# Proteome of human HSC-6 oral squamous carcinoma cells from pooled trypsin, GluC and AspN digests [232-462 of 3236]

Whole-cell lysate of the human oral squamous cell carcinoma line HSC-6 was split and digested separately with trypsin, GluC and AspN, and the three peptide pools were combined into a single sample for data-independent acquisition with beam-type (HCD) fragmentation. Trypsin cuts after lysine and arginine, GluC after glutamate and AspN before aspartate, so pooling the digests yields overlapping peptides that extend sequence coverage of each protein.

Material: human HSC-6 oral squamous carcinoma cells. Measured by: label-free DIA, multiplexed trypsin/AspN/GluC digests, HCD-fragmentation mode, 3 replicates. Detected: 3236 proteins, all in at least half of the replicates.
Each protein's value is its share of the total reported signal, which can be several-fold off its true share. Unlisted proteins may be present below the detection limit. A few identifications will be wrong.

ANXA5: 650 ppm; TUBB4A: 650 ppm; SERPINH1: 640 ppm; FUBP1: 640 ppm; SF1: 640 ppm; RPN1: 630 ppm; RPL35A: 630 ppm; EWSR1: 630 ppm; PTGES3: 630 ppm; PUF60: 630 ppm; RNPS1: 630 ppm; RPL23A: 620 ppm; COX4I1: 620 ppm; RPL9: 620 ppm; TUBA1C: 620 ppm; TRAP1: 610 ppm; HNRNPA0: 610 ppm; CAPZA1: 600 ppm; PSAP: 600 ppm; NOP2: 590 ppm; AK2: 590 ppm.
NPC2: 590 ppm; TUBB: 590 ppm; RPL12: 590 ppm; EEF2: 590 ppm; SSBP1: 590 ppm; HADHA: 580 ppm; ATP5MG: 580 ppm; RAB10: 580 ppm; ELAVL1: 580 ppm; RPL24: 580 ppm; GRPEL1: 570 ppm; RRAS2: 570 ppm; LRPPRC: 570 ppm; CYC1: 570 ppm; CYCS: 570 ppm; FUBP3: 570 ppm; DDX17: 560 ppm; RPS24: 560 ppm; RAC1: 560 ppm; RPL3: 550 ppm; RPS15A: 550 ppm.
TXN: 550 ppm; RPS17: 550 ppm; PRPF19: 540 ppm; BTF3: 540 ppm; RPL17: 540 ppm; RPS12: 540 ppm; PABPC1: 540 ppm; H1-3: 540 ppm; SNRPA1: 540 ppm; NOP58: 540 ppm; ITGA6: 540 ppm; PSMA1: 530 ppm; PTBP3: 530 ppm; RPS27L: 530 ppm; RPL5: 530 ppm; RPL21: 530 ppm; SND1: 530 ppm; ILF2: 520 ppm; RPL15: 520 ppm; ALYREF: 520 ppm; RPS11: 520 ppm.
HMGN2: 520 ppm; PABPN1: 520 ppm; CCT8: 520 ppm; STIP1: 520 ppm; RPL36A: 520 ppm; KHDRBS1: 520 ppm; TCP1: 510 ppm; KHSRP: 510 ppm; SERBP1: 510 ppm; NDUFV2: 510 ppm; PHGDH: 510 ppm; PGRMC1: 510 ppm; GLUD1: 510 ppm; SRSF9: 500 ppm; CCT4: 500 ppm; SRP14: 500 ppm; SET: 500 ppm; SAFB: 500 ppm; PA2G4: 500 ppm; HADHB: 500 ppm; RPL7A: 500 ppm.
HSPA6: 500 ppm; DKC1: 500 ppm; RPL13A: 490 ppm; ASPH: 490 ppm; H1-0: 490 ppm; EIF5A: 490 ppm; EZR: 480 ppm; TOMM22: 480 ppm; RPS10: 480 ppm; TARDBP: 480 ppm; BCAP31: 470 ppm; PGAM1: 470 ppm; MCM2: 460 ppm; PTMA: 460 ppm; LDHB: 460 ppm; NAP1L1: 460 ppm; PSMA7: 460 ppm; UBE2L3: 460 ppm; SON: 450 ppm; TPT1: 450 ppm; KRT10: 450 ppm.
CDC42: 450 ppm; SSR4: 450 ppm; RCC1: 450 ppm; RAB6A: 450 ppm; CD59: 450 ppm; LAMP2: 450 ppm; TKT: 440 ppm; ACTN4: 440 ppm; KRT15: 440 ppm; CCT3: 440 ppm; RPRD1B: 440 ppm; SFN: 440 ppm; RPS20: 440 ppm; RPL35: 430 ppm; COMT: 430 ppm; RHOA: 430 ppm; RBM25: 430 ppm; TIMM13: 430 ppm; MRPS18B: 430 ppm; SNRPG: 430 ppm; HSPA4: 420 ppm.
YBX1: 420 ppm; CSE1L: 420 ppm; CTSB: 420 ppm; DLST: 410 ppm; RCN1: 410 ppm; SEC61G: 410 ppm; CCT7: 410 ppm; DNAJA3: 400 ppm; HMGA2: 400 ppm; LMNB2: 400 ppm; SF3B2: 400 ppm; IMMT: 400 ppm; UBE2I: 400 ppm; RPL8: 400 ppm; SRSF2: 400 ppm; TPR: 390 ppm; SF3A1: 390 ppm; SF3A3: 390 ppm; HADH: 390 ppm; H2AZ2: 390 ppm; LSM3: 390 ppm.
GART: 380 ppm; NOLC1: 380 ppm; RBM14: 380 ppm; CNPY2: 380 ppm; THRAP3: 380 ppm; RPS19: 380 ppm; RPL37A: 380 ppm; CCT6A: 380 ppm; RPL10A: 380 ppm; EEF1B2: 380 ppm; RANBP1: 370 ppm; RBM39: 370 ppm; EIF6: 370 ppm; NACA: 370 ppm; DARS1: 370 ppm; UQCRC2: 370 ppm; PGK1: 370 ppm; ACO2: 370 ppm; NPM3: 370 ppm; ARPC3: 370 ppm; VIM: 370 ppm.
TRA2B: 370 ppm; EIF4A3: 370 ppm; NAT10: 360 ppm; DLD: 360 ppm; SRSF10: 360 ppm; HSD17B10: 360 ppm; EMG1: 360 ppm; IQGAP1: 360 ppm; ADRM1: 360 ppm; DSP: 360 ppm; PSMB6: 360 ppm; FSCN1: 360 ppm; S100A16: 360 ppm; BASP1: 360 ppm; PHF5A: 350 ppm; ATP2A2: 350 ppm; PCNA: 350 ppm; SSR1: 350 ppm; UQCRFS1: 350 ppm; ETFB: 350 ppm; PKP3: 350 ppm.
ALCAM: 340 ppm; SRP9: 340 ppm; ARPC4: 340 ppm; ERP44: 340 ppm; PRPF8: 340 ppm; SUCLG1: 340 ppm; FBL: 340 ppm; NDUFAB1: 340 ppm; TMX1: 340 ppm; MCM3: 340 ppm; SRRM2: 340 ppm; SF3B3: 330 ppm; NUDT21: 330 ppm; RAD23B: 330 ppm; KPNA2: 330 ppm; PTPN1: 330 ppm; QARS1: 330 ppm; PDIA4: 330 ppm; H2BC5: 330 ppm; BUB3: 330 ppm; PSMB2: 330 ppm.
NME1: 330 ppm; CCT2: 330 ppm; PARP1: 330 ppm; PSMA6: 330 ppm; MCM5: 320 ppm; SNRPF: 320 ppm; HNRNPH3: 320 ppm; CHCHD2: 320 ppm; IDH3A: 320 ppm; PARK7: 320 ppm; SLC2A1: 320 ppm; SNRPC: 320 ppm; JUP: 320 ppm; CAP1: 320 ppm; ATP5F1C: 320 ppm; NOP56: 320 ppm; RPL29: 320 ppm; NUCB2: 320 ppm; VAPB: 320 ppm; LGALS1: 320 ppm; SPTAN1: 310 ppm.